# Proteins in a mitochondria-enriched membrane fraction from L4 Caenorhabditis elegans (water control) (rows 1–295 of 5901)

Synchronized L4 nematodes were given water for 3 h as the control treatment in a study of how leucine affects the turnover of outer mitochondrial membrane proteins. Worms were homogenized, and after low-speed spins to remove debris and nuclei, the material pelleting at 20,000 g was collected as the mitochondria-enriched fraction.

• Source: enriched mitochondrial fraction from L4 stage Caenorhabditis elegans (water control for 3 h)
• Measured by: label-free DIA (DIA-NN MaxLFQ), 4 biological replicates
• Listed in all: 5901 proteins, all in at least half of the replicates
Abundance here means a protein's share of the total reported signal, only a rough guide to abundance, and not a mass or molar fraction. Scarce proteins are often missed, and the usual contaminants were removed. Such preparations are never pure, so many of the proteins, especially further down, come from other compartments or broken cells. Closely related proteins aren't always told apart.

| rank | id | description | share (%) | seen in |
| --- | --- | --- | --- | --- |
| 1 | rpl-7A | Large ribosomal subunit protein eL8 | 2 | 4/4 |
| 2 | rpl-13 | Large ribosomal subunit protein eL13 | 1.7 | 4/4 |
| 3 | rpl-10L | Large ribosomal subunit protein uL16 | 1.5 | 4/4 |
| 4 | T27E9.1 | ADP\/ATP translocase | 1.4 | 4/4 |
| 5 | rpl-6 | Large ribosomal subunit protein eL6 | 1.3 | 4/4 |
| 6 | pdi-2 | Protein disulfide-isomerase 2 | 1.3 | 4/4 |
| 7 | rplp-0 | Large ribosomal subunit protein uL10 | 1.3 | 4/4 |
| 8 | rpl-21 | Large ribosomal subunit protein eL21 | 1.3 | 4/4 |
| 9 | rpl-18 | Large ribosomal subunit protein eL18 | 1.2 | 4/4 |
| 10 | rpl-36 | Large ribosomal subunit protein eL36 | 1.1 | 4/4 |
| 11 | T07A9.11 | 40S ribosomal protein S24 | 1.1 | 4/4 |
| 12 | eef-1A.1 | Elongation factor 1-alpha | 1.1 | 4/4 |
| 13 | C04F12.4 | 60S ribosomal protein L14 | 1 | 4/4 |
| 14 | rps-9 | Small ribosomal subunit protein uS4 | 1 | 4/4 |
| 15 | rpl-35 | Large ribosomal subunit protein uL29 | 1 | 4/4 |
| 16 | rpl-12 | Large ribosomal subunit protein uL11 | 1 | 4/4 |
| 17 | rpl-19 | Large ribosomal subunit protein eL19 | 1 | 4/4 |
| 18 | rps-4 | Small ribosomal subunit protein eS4 | 1 | 4/4 |
| 19 | rps-26 | Small ribosomal subunit protein eS26 | 0.98 | 4/4 |
| 20 | rpl-23 | Large ribosomal subunit protein uL14 | 0.97 | 4/4 |
| 21 | rps-7 | Small ribosomal subunit protein eS7 | 0.96 | 4/4 |
| 22 | rpl-28 | Large ribosomal subunit protein eL28 | 0.88 | 4/4 |
| 23 | T24B8.1b | 60S ribosomal protein L32 | 0.82 | 4/4 |
| 24 | rps-3A | Small ribosomal subunit protein eS1 | 0.82 | 4/4 |
| 25 | rps-13 | Small ribosomal subunit protein uS15 | 0.81 | 4/4 |
| 26 | rpl-4 | Large ribosomal subunit protein uL4 | 0.8 | 4/4 |
| 27 | rps-17 | Small ribosomal subunit protein eS17 | 0.8 | 4/4 |
| 28 | Y71A12B.1a | 40S ribosomal protein S6 | 0.78 | 4/4 |
| 29 | rpl-13A | Large ribosomal subunit protein uL13 | 0.78 | 4/4 |
| 30 | crt-1 | Calreticulin | 0.76 | 4/4 |
| 31 | act-2 | Actin-2 | 0.75 | 4/4 |
| 32 | rpl-24 | Large ribosomal subunit protein eL24 | 0.75 | 4/4 |
| 33 | hsp-3 | Heat shock 70 kDa protein C | 0.75 | 4/4 |
| 34 | rpl-27 | Large ribosomal subunit protein eL27 | 0.71 | 4/4 |
| 35 | rpl-8 | Large ribosomal subunit protein uL2 | 0.67 | 4/4 |
| 36 | atp-2 | ATP synthase subunit beta, mitochondrial | 0.6 | 4/4 |
| 37 | atp-1 | ATP synthase subunit alpha, mitochondrial | 0.6 | 4/4 |
| 38 | rpl-31 | Large ribosomal subunit protein eL31 | 0.58 | 4/4 |
| 39 | Y106G6H.3a | 60S ribosomal protein L30 | 0.58 | 4/4 |
| 40 | Y37E3.8a | 60S ribosomal protein L27a | 0.58 | 4/4 |
| 41 | rpl-11.2 | Large ribosomal subunit protein uL5B | 0.58 | 4/4 |
| 42 | rps-8 | Small ribosomal subunit protein eS8 | 0.58 | 4/4 |
| 43 | rps-16 | Small ribosomal subunit protein uS9 | 0.57 | 4/4 |
| 44 | rpl-3 | Large ribosomal subunit protein uL3 | 0.55 | 4/4 |
| 45 | Y56A3A.21 | Translocon-associated protein subunit delta | 0.54 | 4/4 |
| 46 | C42C1.14 | 60S ribosomal protein L34 | 0.52 | 4/4 |
| 47 | rpl-5 | Large ribosomal subunit protein uL18 | 0.5 | 4/4 |
| 48 | rpl-7 | Large ribosomal subunit protein uL30 | 0.5 | 4/4 |
| 49 | rps-19 | Small ribosomal subunit protein eS19 | 0.46 | 4/4 |
| 50 | rpl-18A | Large ribosomal subunit protein eL20 | 0.46 | 4/4 |
| 51 | rps-3 | Small ribosomal subunit protein uS3 | 0.45 | 4/4 |
| 52 | vdac-1 | Probable voltage-dependent anion-selective channel | 0.44 | 4/4 |
| 53 | H06O01.1 | Protein disulfide-isomerase | 0.43 | 4/4 |
| 54 | rps-28 | Small ribosomal subunit protein eS28 | 0.41 | 4/4 |
| 55 | F01G4.6 | Phosphate carrier protein, mitochondrial | 0.41 | 4/4 |
| 56 | rpl-9 | Large ribosomal subunit protein uL6 | 0.41 | 4/4 |
| 57 | Y71F9AM.6 | Translocon-associated protein subunit alpha | 0.41 | 4/4 |
| 58 | rplp-2.1 | Large ribosomal subunit protein P2 | 0.38 | 4/4 |
| 59 | rpl-23A.2 | Large ribosomal subunit protein uL23B | 0.38 | 4/4 |
| 60 | rpl-23A.1 | Large ribosomal subunit protein uL23A | 0.37 | 4/4 |
| 61 | rpl-17 | Large ribosomal subunit protein uL22 | 0.36 | 4/4 |
| 62 | rps-5 | Small ribosomal subunit protein uS7 | 0.35 | 4/4 |
| 63 | rps-14 | Small ribosomal subunit protein uS11 | 0.35 | 4/4 |
| 64 | rpl-35A | Large ribosomal subunit protein eL33 | 0.34 | 4/4 |
| 65 | rpl-26 | Large ribosomal subunit protein uL24 | 0.34 | 4/4 |
| 66 | lmp-1 | LAMP family protein lmp-1 | 0.34 | 4/4 |
| 67 | rpl-36A | Large ribosomal subunit protein eL42 | 0.33 | 4/4 |
| 68 | W09H1.6b | Galectin | 0.32 | 4/4 |
| 69 | cyn-5 | Peptidyl-prolyl cis-trans isomerase 5 | 0.31 | 4/4 |
| 70 | rpl-10a | Large ribosomal subunit protein uL1 | 0.31 | 4/4 |
| 71 | eef-2 | Elongation factor 2 | 0.28 | 4/4 |
| 72 | Y62E10A.1 | 60S acidic ribosomal protein P2 | 0.27 | 4/4 |
| 73 | par-5 | 14-3-3-like protein 1 | 0.26 | 4/4 |
| 74 | rps-2 | Small ribosomal subunit protein uS5 | 0.25 | 4/4 |
| 75 | Y57G11C.16 | 40S ribosomal protein S18 | 0.25 | 4/4 |
| 76 | eef-1B.2 | Probable elongation factor 1-beta/1-delta 2 | 0.25 | 4/4 |
| 77 | rack-1 | Small ribosomal subunit protein RACK1 | 0.25 | 4/4 |
| 78 | rps-23 | Small ribosomal subunit protein uS12 | 0.24 | 4/4 |
| 79 | F40F11.1 | 40S ribosomal protein S11 | 0.24 | 4/4 |
| 80 | Y69A2AR.18 |  | 0.23 | 4/4 |
| 81 | Y57G11C.15a | Plug_translocon domain-containing protein | 0.23 | 4/4 |
| 82 | let-767 | Very-long-chain 3-oxooacyl-coA reductase let-767 | 0.23 | 4/4 |
| 83 | hsp-90 | Heat shock protein 90 | 0.22 | 4/4 |
| 84 | rpl-38 | Large ribosomal subunit protein eL38 | 0.22 | 4/4 |
| 85 | asg-1 | Probable ATP synthase subunit g 1, mitochondrial | 0.21 | 4/4 |
| 86 | inf-1 | Eukaryotic initiation factor 4A | 0.21 | 4/4 |
| 87 | M03A8.1 | SCP2 domain-containing protein | 0.21 | 4/4 |
| 88 | ahcy-1 | Adenosylhomocysteinase | 0.2 | 4/4 |
| 89 | pdi-1 | Protein disulfide-isomerase 1 | 0.2 | 4/4 |
| 90 | F53A3.3a |  | 0.2 | 4/4 |
| 91 | rpl-22 | Large ribosomal subunit protein eL22 | 0.2 | 4/4 |
| 92 | rpl-15 | Large ribosomal subunit protein eL15 | 0.19 | 4/4 |
| 93 | rps-25 | Small ribosomal subunit protein eS25 | 0.19 | 4/4 |
| 94 | ubq-2 | Ubiquitin-ribosomal protein eL40 fusion protein | 0.18 | 4/4 |
| 95 | enpl-1 | Endoplasmin homolog | 0.18 | 4/4 |
| 96 | W01D2.1 | Ribosomal protein L37 | 0.18 | 4/4 |
| 97 | trap-2 | Translocon-associated protein subunit beta | 0.17 | 4/4 |
| 98 | F09B12.3 | Putative phospholipase B-like 2 | 0.17 | 4/4 |
| 99 | Y55B1AR.1 | Galectin | 0.17 | 4/4 |
| 100 | Y105E8B.1o |  | 0.17 | 4/4 |
| 101 | K11D9.2b | Calcium-transporting ATPase | 0.17 | 4/4 |
| 102 | T24B8.1a | 60S ribosomal protein L32 | 0.16 | 4/4 |
| 103 | hsp-1 | Heat shock protein hsp-1 | 0.16 | 4/4 |
| 104 | D1007.6 | S10_plectin domain-containing protein | 0.16 | 4/4 |
| 105 | mec-7 | Tubulin beta-1 chain | 0.16 | 4/4 |
| 106 | ctsa-1.1 | Serine carboxypeptidase ctsa-1.1 | 0.16 | 4/4 |
| 107 | ostb-1 | Dolichyl-diphosphooligosaccharide--protein glycosyltransferase 48 kDa subunit | 0.16 | 4/4 |
| 108 | C39F7.4 |  | 0.16 | 4/4 |
| 109 | elo-1 | Long chain fatty acid elongase 1 | 0.15 | 4/4 |
| 110 | rps-0 | Small ribosomal subunit protein uS2 | 0.15 | 4/4 |
| 111 | C06H2.1 | ATP synthase subunit d, mitochondrial | 0.15 | 4/4 |
| 112 | C53A5.1 |  | 0.15 | 4/4 |
| 113 | C08F11.8 | UDP-glucuronosyltransferase | 0.15 | 4/4 |
| 114 | F27C1.7a | ATP synthase subunit O, mitochondrial | 0.14 | 4/4 |
| 115 | W06A7.3d | Reticulon-like protein | 0.14 | 4/4 |
| 116 | lev-11 | Tropomyosin isoforms c/e | 0.14 | 4/4 |
| 117 | ucr-1 | Cytochrome b-c1 complex subunit 1, mitochondrial | 0.14 | 4/4 |
| 118 | K01G5.7 | Tubulin beta chain | 0.13 | 4/4 |
| 119 | pdi-6 | Protein disulfide-isomerase A6 homolog | 0.13 | 4/4 |
| 120 | F58F12.1 | ATP synthase subunit delta, mitochondrial | 0.13 | 4/4 |
| 121 | R04F11.2 | ATP synthase subunit e, mitochondrial | 0.13 | 4/4 |
| 122 | iff-2 | Eukaryotic translation initiation factor 5A-2 | 0.13 | 4/4 |
| 123 | asg-2 | Probable ATP synthase subunit g 2, mitochondrial | 0.13 | 4/4 |
| 124 | Y105E8A.16 | 40S ribosomal protein S20 | 0.13 | 4/4 |
| 125 | ldp-1 | Lipid droplet localized protein | 0.13 | 4/4 |
| 126 | rps-27 | Small ribosomal subunit protein eS27 | 0.13 | 4/4 |
| 127 | eef-1G | Probable elongation factor 1-gamma | 0.12 | 4/4 |
| 128 | mup-2 | Troponin T | 0.12 | 4/4 |
| 129 | cts-1 | Probable citrate synthase, mitochondrial | 0.12 | 4/4 |
| 130 | F46E10.9 | Thioredoxin domain-containing protein | 0.12 | 4/4 |
| 131 | art-1 | Probable very-long-chain enoyl-CoA reductase art-1 | 0.12 | 4/4 |
| 132 | C26F1.4 | Ubiquitin-like domain-containing protein | 0.12 | 4/4 |
| 133 | F58G1.4 |  | 0.12 | 4/4 |
| 134 | Y73B6BL.6a |  | 0.12 | 4/4 |
| 135 | icd-2 | Nascent polypeptide-associated complex subunit alpha | 0.12 | 4/4 |
| 136 | tba-2 | Tubulin alpha-2 chain | 0.11 | 4/4 |
| 137 | hsp-60 | Chaperonin homolog Hsp-60, mitochondrial | 0.11 | 4/4 |
| 138 | ads-1 | Alkyldihydroxyacetonephosphate synthase | 0.11 | 4/4 |
| 139 | htz-1 | Histone H2A.V | 0.11 | 4/4 |
| 140 | Y38F2AR.2 | Translocon-associated protein subunit gamma | 0.11 | 4/4 |
| 141 | gpd-2 | Glyceraldehyde-3-phosphate dehydrogenase 2 | 0.11 | 4/4 |
| 142 | rpl-37A | Large ribosomal subunit protein eL43 | 0.11 | 4/4 |
| 143 | vha-13 | V-type proton ATPase catalytic subunit A | 0.11 | 4/4 |
| 144 | asb-2 | ATP synthase F(0) complex subunit B2, mitochondrial | 0.11 | 4/4 |
| 145 | ctc-2 | Cytochrome c oxidase subunit 2 | 0.11 | 4/4 |
| 146 | C08H9.2 |  | 0.1 | 4/4 |
| 147 | stt-3 | Dolichyl-diphosphooligosaccharide--protein glycosyltransferase subunit stt-3 | 0.1 | 4/4 |
| 148 | Y54F10AM.8 | Putative phospholipase B-like 3 | 0.1 | 4/4 |
| 149 | vha-8 | V-type proton ATPase subunit E | 0.1 | 4/4 |
| 150 | F49H12.5 |  | 0.1 | 4/4 |
| 151 | fat-2 | Delta(12) fatty acid desaturase fat-2 | 0.1 | 4/4 |
| 152 | rpl-11.1 | Large ribosomal subunit protein uL5A | 0.1 | 4/4 |
| 153 | Y57A10A.23 | Thioredoxin domain-containing protein | 0.1 | 4/4 |
| 154 | T05H4.12 | ATP synthase-coupling factor 6, mitochondrial | 0.097 | 4/4 |
| 155 | Y106G6H.2 | Polyadenylate-binding protein | 0.097 | 4/4 |
| 156 | M04G12.2 | Cathepsin X | 0.096 | 4/4 |
| 157 | sams-1 | Probable S-adenosylmethionine synthase 1 | 0.091 | 4/4 |
| 158 | F46H5.3 | Probable arginine kinase F46H5.3 | 0.09 | 4/4 |
| 159 | F56D12.5 | HABP4_PAI-RBP1 domain-containing protein | 0.09 | 4/4 |
| 160 | T05H4.5 | NADH-cytochrome b5 reductase | 0.089 | 4/4 |
| 161 | apy-1 | Apyrase apy-1 | 0.087 | 4/4 |
| 162 | prdx-2 | Peroxiredoxin prdx-2 | 0.085 | 4/4 |
| 163 | Y38F2AR.9 | Protein transport protein Sec61 subunit beta | 0.084 | 4/4 |
| 164 | ribo-1 | Dolichyl-diphosphooligosaccharide--protein glycosyltransferase subunit 1 | 0.084 | 4/4 |
| 165 | ZK484.2a | ABC transmembrane type-1 domain-containing protein | 0.082 | 4/4 |
| 166 | C50F2.6a | Peptidylprolyl isomerase | 0.081 | 4/4 |
| 167 | T25F10.6a |  | 0.081 | 4/4 |
| 168 | nra-4 | Nicotinic receptor-associated protein 4 | 0.08 | 4/4 |
| 169 | prdx-3 | Probable peroxiredoxin prdx-3 | 0.08 | 4/4 |
| 170 | F32D1.2 |  | 0.08 | 4/4 |
| 171 | Y59A8A.3 |  | 0.078 | 4/4 |
| 172 | F25H2.5 | Nucleoside diphosphate kinase | 0.078 | 4/4 |
| 173 | phb-2 | Mitochondrial prohibitin complex protein 2 | 0.077 | 4/4 |
| 174 | hsp-4 | Endoplasmic reticulum chaperone BiP homolog | 0.076 | 4/4 |
| 175 | F36H1.1a | Peptidylprolyl isomerase | 0.076 | 4/4 |
| 176 | ech-6 | Probable enoyl-CoA hydratase, mitochondrial | 0.074 | 4/4 |
| 177 | ostd-1 | Dolichyl-diphosphooligosaccharide--protein glycosyltransferase subunit 2 | 0.074 | 4/4 |
| 178 | Y60A3A.9 | GOLD domain-containing protein | 0.074 | 4/4 |
| 179 | his-48/his-41/his-4/… | Probable histone H2B 4 | 0.074 | 4/4 |
| 180 | vha-12 | V-type proton ATPase subunit B 1 | 0.074 | 4/4 |
| 181 | W01A11.4 | Galectin | 0.073 | 4/4 |
| 182 | gtbp-1 | Ras GTPase-activating protein-binding protein gtbp-1 | 0.072 | 4/4 |
| 183 | phb-1 | Mitochondrial prohibitin complex protein 1 | 0.072 | 4/4 |
| 184 | sptl-1 | Serine palmitoyltransferase 1 | 0.072 | 4/4 |
| 185 | nlt-1 | Non-specific lipid-transfer protein-like 1 | 0.072 | 4/4 |
| 186 | eif-3.C | Eukaryotic translation initiation factor 3 subunit C | 0.071 | 4/4 |
| 187 | vha-15 | Probable V-type proton ATPase subunit H 2 | 0.071 | 4/4 |
| 188 | F52H3.7a | Galectin | 0.069 | 4/4 |
| 189 | lbp-6 | Fatty acid-binding protein homolog 6 | 0.069 | 4/4 |
| 190 | W04C9.1a |  | 0.068 | 4/4 |
| 191 | Y71H2AM.23 | Elongation factor Tu, mitochondrial | 0.068 | 4/4 |
| 192 | C30F8.2 | V-type proton ATPase subunit | 0.067 | 4/4 |
| 193 | eef-1B.1 | Probable elongation factor 1-beta/1-delta 1 | 0.067 | 4/4 |
| 194 | F54C1.7 |  | 0.067 | 4/4 |
| 195 | K07A1.8 | L-type lectin-like domain-containing protein | 0.065 | 4/4 |
| 196 | Y37E3.10a | Eukaryotic translation initiation factor 2 subunit 1 | 0.064 | 4/4 |
| 197 | C44E4.4 |  | 0.064 | 4/4 |
| 198 | C10H11.6a | UDP-glucuronosyltransferase | 0.063 | 4/4 |
| 199 | egl-45 | Eukaryotic translation initiation factor 3 subunit A | 0.062 | 4/4 |
| 200 | C31E10.7 | Cytochrome b5 heme-binding domain-containing protein | 0.062 | 4/4 |
| 201 | far-1 | Fatty-acid and retinol-binding protein 1 | 0.062 | 4/4 |
| 202 | unc-54 | Myosin-4 | 0.061 | 4/4 |
| 203 | W09C5.8 | Cytochrome c oxidase subunit 4 | 0.061 | 4/4 |
| 204 | daf-22 | Non-specific lipid-transfer protein-like 2 | 0.061 | 4/4 |
| 205 | F57F4.3 |  | 0.061 | 4/4 |
| 206 | kars-1 | Lysine--tRNA ligase | 0.061 | 4/4 |
| 207 | asp-1 | Aspartic protease 1 | 0.06 | 4/4 |
| 208 | fat-6 | Delta(9)-fatty-acid desaturase fat-6 | 0.06 | 4/4 |
| 209 | nkb-3 | Probable sodium/potassium-transporting ATPase subunit beta-3 | 0.06 | 4/4 |
| 210 | C10E2.6 | MFS domain-containing protein | 0.06 | 4/4 |
| 211 | R53.4 | Putative ATP synthase subunit f, mitochondrial | 0.06 | 4/4 |
| 212 | C29H12.2 | TPT domain-containing protein | 0.059 | 4/4 |
| 213 | C55B7.4a | Probable acyl-CoA dehydrogenase | 0.058 | 4/4 |
| 214 | unc-15 | Paramyosin | 0.058 | 4/4 |
| 215 | eif-3.I | Eukaryotic translation initiation factor 3 subunit I | 0.058 | 4/4 |
| 216 | dsc-4 | Microsomal triglyceride transfer protein homolog | 0.057 | 4/4 |
| 217 | ZK1248.16 | Galectin | 0.057 | 4/4 |
| 218 | cdc-48.2 | Transitional endoplasmic reticulum ATPase homolog 2 | 0.056 | 4/4 |
| 219 | ctl-2 | Peroxisomal catalase 1 | 0.056 | 4/4 |
| 220 | unc-27 | Troponin I 2 | 0.056 | 4/4 |
| 221 | rpl-39 | Large ribosomal subunit protein eL39 | 0.055 | 4/4 |
| 222 | R09B3.3 | RRM domain-containing protein | 0.055 | 4/4 |
| 223 | F44E5.4 |  | 0.055 | 4/4 |
| 224 | T27E9.7 |  | 0.055 | 4/4 |
| 225 | eif-3.F | Eukaryotic translation initiation factor 3 subunit F | 0.055 | 4/4 |
| 226 | cif-1 | COP9/Signalosome and eIF3 complex-shared subunit 1 | 0.054 | 4/4 |
| 227 | his-3 | Histone H2A | 0.054 | 3/4 |
| 228 | eif-3.D | Eukaryotic translation initiation factor 3 subunit D | 0.054 | 4/4 |
| 229 | rab-11.1 | Ras-related protein rab-11.1 | 0.054 | 4/4 |
| 230 | chc-1 | Probable clathrin heavy chain 1 | 0.054 | 4/4 |
| 231 | F33D11.11 | Major sperm protein | 0.053 | 4/4 |
| 232 | spcs-3 | Signal peptidase complex subunit 3 | 0.053 | 4/4 |
| 233 | cyn-7 | Peptidyl-prolyl cis-trans isomerase 7 | 0.053 | 4/4 |
| 234 | Y48B6A.14 | HMG box domain-containing protein | 0.053 | 4/4 |
| 235 | dpy-18 | Prolyl 4-hydroxylase subunit alpha-1 | 0.053 | 4/4 |
| 236 | Y54G2A.18 | Endoplasmic reticulum transmembrane protein | 0.052 | 4/4 |
| 237 | nra-2 | Nicalin | 0.052 | 4/4 |
| 238 | asp-4 | Aspartic protease 4 | 0.052 | 4/4 |
| 239 | W08E12.7 | Peptidase_M24 domain-containing protein | 0.051 | 4/4 |
| 240 | C15H9.9 |  | 0.051 | 4/4 |
| 241 | F49E2.5a |  | 0.051 | 4/4 |
| 242 | mdh-2 | Malate dehydrogenase, mitochondrial | 0.051 | 4/4 |
| 243 | M03F4.7a |  | 0.05 | 4/4 |
| 244 | W02D3.1 | Cytochrome b5 heme-binding domain-containing protein | 0.05 | 4/4 |
| 245 | K08D12.3a | CCHC-type domain-containing protein | 0.05 | 4/4 |
| 246 | fib-1 | rRNA 2'-O-methyltransferase fibrillarin | 0.05 | 4/4 |
| 247 | VW06B3R.1a |  | 0.05 | 4/4 |
| 248 | tct-1 | Translationally-controlled tumor protein homolog | 0.05 | 4/4 |
| 249 | far-2 | Fatty-acid and retinol-binding protein 2 | 0.05 | 4/4 |
| 250 | eif-3.K | Eukaryotic translation initiation factor 3 subunit K | 0.05 | 4/4 |
| 251 | Y39G10AR.8 | Protein-synthesizing GTPase | 0.05 | 4/4 |
| 252 | F37H8.5 | GILT-like protein F37H8.5 | 0.05 | 4/4 |
| 253 | hsp-6 | Heat shock protein hsp-6 | 0.049 | 4/4 |
| 254 | vha-19 | V-type proton ATPase subunit S1 | 0.049 | 4/4 |
| 255 | B0495.7 | Putative endoplasmic reticulum metallopeptidase 1-A | 0.049 | 4/4 |
| 256 | mlc-1/mlc-2 | Myosin regulatory light chain 1 | 0.048 | 4/4 |
| 257 | dlat-1 | Dihydrolipoyllysine-residue acetyltransferase component of pyruvate dehydrogenase complex, mitochondrial | 0.048 | 4/4 |
| 258 | Y67D8C.10a | Calcium-transporting ATPase | 0.048 | 4/4 |
| 259 | rab-6.2 | Ras-related protein rab-6.2 | 0.048 | 4/4 |
| 260 | vha-11 | V-type proton ATPase subunit C | 0.047 | 4/4 |
| 261 | eif-3.B | Eukaryotic translation initiation factor 3 subunit B | 0.047 | 4/4 |
| 262 | suca-1 | Succinate--CoA ligase [ADP-forming] subunit beta, mitochondrial | 0.047 | 4/4 |
| 263 | elo-5 | Long chain fatty acid elongase 5 | 0.047 | 4/4 |
| 264 | K10D2.6 | NADPH--cytochrome P450 reductase | 0.046 | 4/4 |
| 265 | F40F9.6b | DUF5110 domain-containing protein | 0.046 | 4/4 |
| 266 | cpl-1 | Cathepsin L-like | 0.046 | 4/4 |
| 267 | ZK809.3 | NADH dehydrogenase [ubiquinone] 1 beta subcomplex subunit 6 | 0.046 | 4/4 |
| 268 | sft-4 | Surfeit locus protein 4 homolog | 0.046 | 4/4 |
| 269 | ZK973.6c | Nuclear anchorage protein 1 | 0.046 | 4/4 |
| 270 | alh-8 | Probable methylmalonate-semialdehyde/malonate-semialdehyde dehydrogenase [acylating], mitochondrial | 0.046 | 4/4 |
| 271 | hel-1 | Spliceosome RNA helicase DDX39B homolog | 0.045 | 4/4 |
| 272 | T26C12.1 | 2-hydroxyacyl-CoA lyase 2 | 0.045 | 4/4 |
| 273 | Y55F3AM.13 |  | 0.045 | 4/4 |
| 274 | F42G8.12 | Cytochrome b-c1 complex subunit Rieske, mitochondrial | 0.045 | 4/4 |
| 275 | T27A1.5a | Aa_trans domain-containing protein | 0.045 | 4/4 |
| 276 | ZC434.5 | Glutamate--tRNA ligase | 0.044 | 4/4 |
| 277 | T24H7.9 | GyrI-like domain-containing protein | 0.044 | 4/4 |
| 278 | Y71H2AM.5 |  | 0.044 | 4/4 |
| 279 | ZK686.3 | Probable dolichyl-diphosphooligosaccharide--protein glycosyltransferase subunit 3 | 0.044 | 4/4 |
| 280 | eif-3.H | Eukaryotic translation initiation factor 3 subunit H | 0.044 | 4/4 |
| 281 | eif-3.G | Eukaryotic translation initiation factor 3 subunit G | 0.044 | 4/4 |
| 282 | cct-1 | T-complex protein 1 subunit alpha | 0.043 | 4/4 |
| 283 | F33A8.3 | CSD domain-containing protein | 0.043 | 4/4 |
| 284 | F59B8.2a | Isocitrate dehydrogenase | 0.043 | 4/4 |
| 285 | F28H1.2 | Calponin-homology (CH) domain-containing protein | 0.043 | 4/4 |
| 286 | F22B5.10 | Calcium load-activated calcium channel homolog | 0.043 | 3/4 |
| 287 | Y39A1C.3 | CSD domain-containing protein | 0.042 | 4/4 |
| 288 | ola-1 | Obg-like ATPase 1 | 0.042 | 4/4 |
| 289 | rars-1 | Probable arginine--tRNA ligase, cytoplasmic | 0.042 | 4/4 |
| 290 | mlc-3 | Myosin, essential light chain | 0.042 | 4/4 |
| 291 | ZK1010.7 | Col_cuticle_N domain-containing protein | 0.042 | 4/4 |
| 292 | pdhb-1 | Pyruvate dehydrogenase E1 component subunit beta, mitochondrial | 0.042 | 4/4 |
| 293 | T05H4.13a | Aldehyde dehydrogenase | 0.042 | 4/4 |
| 294 | rps-21 | Small ribosomal subunit protein eS21 | 0.041 | 4/4 |
| 295 | ugt-46 | Putative UDP-glucuronosyltransferase ugt-46 | 0.041 | 4/4 |

The most abundant proteins are cytosolic ribosomal subunits and endoplasmic reticulum residents such as protein disulfide-isomerase, calreticulin and a translocon-associated subunit, with ATP synthase alpha and beta and the ADP/ATP translocase as the leading mitochondrial proteins. This is a crude heavy-membrane pellet that holds rough ER and ribosomes as well as mitochondria, so not every protein listed is mitochondrial.